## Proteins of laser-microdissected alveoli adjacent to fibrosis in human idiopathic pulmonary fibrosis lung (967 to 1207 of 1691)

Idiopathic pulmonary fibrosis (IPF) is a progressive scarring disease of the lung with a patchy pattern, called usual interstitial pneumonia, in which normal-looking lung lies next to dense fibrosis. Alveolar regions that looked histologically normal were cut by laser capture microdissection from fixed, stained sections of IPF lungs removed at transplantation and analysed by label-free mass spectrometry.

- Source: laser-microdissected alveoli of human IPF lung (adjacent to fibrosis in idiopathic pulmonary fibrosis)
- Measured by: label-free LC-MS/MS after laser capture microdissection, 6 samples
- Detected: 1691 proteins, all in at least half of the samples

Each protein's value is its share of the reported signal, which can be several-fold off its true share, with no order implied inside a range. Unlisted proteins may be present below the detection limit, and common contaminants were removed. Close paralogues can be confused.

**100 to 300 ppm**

- A1BG
- ACAA1
- ACE
- ADD3
- ADK
- ALDH16A1
- ANP32A
- AP2A1
- APEH
- APOD
- APOE
- ATP6V0D1
- C1QB
- CAB39
- CD109
- CD34
- CDH5
- CHCHD3
- CLIC5
- COL5A1
- COX7A2
- CPT2
- CTTN
- DDB1
- DPP4
- DUSP3
- EIF3L
- EIF6
- ELOB
- EMD
- EML2
- ERAP1
- ERO1A
- FAH
- FARSB
- FKBP3
- G3BP1
- GATD3
- GNAQ
- GPD1L
- GPD2
- GSS
- H1-4
- HACD3
- HDLBP
- HLA-DPB1
- HRG
- HSD17B12
- IST1
- LAMTOR1
- LRPPRC
- LRRC47
- LTBP2
- LXN
- ME2
- MLEC
- MNDA
- MTHFD1
- MYO1F
- MYO1G
- NCEH1
- NDUFS1
- NDUFV1
- NME3
- PALM2AKAP2
- PARVA
- PPP1CA
- PSMC6
- PSMD13
- PSMD8
- PSPC1
- RBM39
- RDX
- RMDN3
- RTRAF
- SARS1
- SF1
- SF3B4
- SFTPC
- SLC25A4
- SLC27A3
- SNRNP200
- SNRPA1
- SNX5
- TACSTD2
- TPD52L2
- TRAPPC3
- TST
- TSTD1
- TTR
- TXNRD1
- UGDH
- UGGT1
- USP5
- VCAN
- XPO7

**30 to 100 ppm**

- ABCD3
- ACP2
- AGL
- AP2A2
- APOA4
- ARHGEF2
- ARL1
- ATP6V0A1
- ATP6V1D
- ATP6V1H
- BUB3
- CA4
- CCAR2
- CD14
- CHTOP
- CLIC2
- CMPK1
- COL8A1
- COPE
- COPS4
- CORO7
- CPVL
- CTBP1
- DCPS
- DDX23
- DDX6
- DERA
- DPP3
- EIF3I
- ENO2
- ESYT2
- ETF1
- EWSR1
- FERMT2
- FUCA1
- GALK1
- GALM
- GBE1
- GFUS
- GLRX
- GNAI1
- GNAI3
- H6PD
- HARS1
- HDGF
- HMGB2
- HNRNPH2
- HSPB6
- ILK
- ITGA3
- ITIH2
- ITIH4
- KIF5B
- LANCL1
- LMCD1
- LPP
- LRRC59
- M6PR
- MAP1S
- MAPK3
- MPST
- MYDGF
- NAP1L4
- NAPRT
- NCSTN
- NDRG1
- NDUFS2
- NHERF1
- NMT1
- NOMO2/NOMO3/NOMO1
- NPC2
- NPNT
- NSFL1C
- PALLD
- PDCD4
- PDLIM5
- PEA15
- PFKM
- PGM5
- PI4K2A
- PLEKHO2
- PLIN3
- PREP
- PRKAA1
- PSAP
- PSMB5
- PTPA
- PTPN11
- PYGL
- QKI
- RAB27A
- RASIP1
- RECQL
- RFTN1
- RPL30
- S100P
- SART3
- SCFD1
- SCP2
- SCPEP1
- SEC11A
- SEC23B
- SEC61B
- SEPTIN10
- SERBP1
- SH3GL1/SH3GL2
- SH3GLB1
- SHMT2
- SMU1
- SNAP23
- SNRNP70
- SNRPG/SNRPGP15
- SNX1
- SNX6
- SPCS3
- SPR
- SPTB
- SRPRB
- STAT3
- STXBP2
- SULT1A1/SULT1A2
- SUN2
- TAP1
- TARS1
- TBXAS1
- TMED2
- TMEM119
- TNKS1BP1
- TOLLIP
- TPP2
- TPR
- TPT1
- TRA2A
- TSN
- U2AF2
- UBA2
- UFL1
- UPF1
- UQCRB
- UTRN
- VAC14
- VPS29
- VWA5A
- VWF
- XPO1